XPNPEP1 (X-prolyl aminopeptidase (Aminopeptidase P) 1, soluble), Sus scrofa [K9IVF7]

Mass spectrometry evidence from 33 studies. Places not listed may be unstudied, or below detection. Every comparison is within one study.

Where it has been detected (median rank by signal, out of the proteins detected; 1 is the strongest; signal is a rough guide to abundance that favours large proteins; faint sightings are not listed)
  jejunum — rank 160 of 1300 (1 study)
  jejunum — rank 300 of 3500 (1 study)
  jejunum (Sus scrofa domesticus with Porcine epidemic diarrhea virus) — rank 320 of 1300 (1 study)
  stomach pylorus — rank 510 of 3000 (1 study)
  cerebral cortex — rank 660 of 4600 (1 study)
  duodenum — rank 600 of 3500 (1 study)
  caudate nucleus — rank 780 of 5100 (1 study)
  IPEC-J2 cells (Sus scrofa with Salmonella enterica) — rank 530 of 2100 (1 study)
  pituitary gland — rank 940 of 6400 (1 study)
  IPEC-J2 cells — rank 600 of 2000 (1 study)
  ileum — rank 760 of 3300 (1 study)
  endometrium — rank 980 of 5100 (1 study)
  left atrium — rank 1000 of 5200 (1 study)
  kidney — rank 860 of 3300 (1 study)
  sperm — rank 590 of 1500 (2 studies, 480 to 700)
  left ventricle — rank 1100 of 5000 (1 study)
  right atrium — rank 1100 of 5200 (1 study)
  right ventricle — rank 1200 of 5000 (1 study)
  skeletal muscle — rank 940 of 3000 (1 study)
  artery — rank 780 of 2100 (1 study)
  pancreatic ductal organoids — rank 1600 of 8300 (1 study)
  heart — rank 660 of 1400 (1 study)
  anterior pituitary cells — rank 1400 of 6400 (1 study)
  lung — rank 1200 of 4200 (2 studies, 910 to 1500)
  fermented sausage (Sus scrofa with Lactococcus lactis) — rank 820 of 1900 (1 study)
  peripheral blood mononuclear cells — rank 1000 of 2800 (1 study)
  liver — rank 1200 of 3700 (2 studies, 720 to 1600)
  pancreas — rank 1500 of 6500 (2 studies, 1400 to 1700)
  lung lower lobe — rank 1100 of 3200 (1 study)
  lung upper lobe — rank 1000 of 2900 (1 study)
  proximal colon — rank 1200 of 3500 (1 study)
  heart left ventricle — rank 1200 of 3500 (1 study)
  longissimus dorsi muscle — rank 1500 of 5100 (1 study)
  blood plasma — rank 650 of 1000 (1 study)
  breast — rank 1000 of 2200 (1 study)
  stomach fundus — rank 1100 of 2400 (1 study)
  sperm — rank 910 of 1700 (1 study)
  distal colon — rank 1300 of 3200 (1 study)
  lung — rank 1700 of 4600 (1 study)
  cecum — rank 1700 of 3500 (1 study)
  granulosa cells — rank 1800 of 3700 (2 studies)
  airway leukocytes — rank 1500 of 2400 (1 study)
  heart — rank 1600 of 2400 (1 study)

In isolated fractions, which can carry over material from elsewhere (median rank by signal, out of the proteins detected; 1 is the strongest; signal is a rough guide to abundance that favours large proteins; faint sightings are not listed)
  kidney, cytosol — rank 210 of 1600 (1 study)

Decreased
  jejunum of 7-day-old piglets; PEDV infection vs uninfected control: 2.3× (n=7)

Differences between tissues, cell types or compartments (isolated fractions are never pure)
  gastrointestinal mucus of adult pig; jejunum vs proximal colon: 1.7× higher (n=3)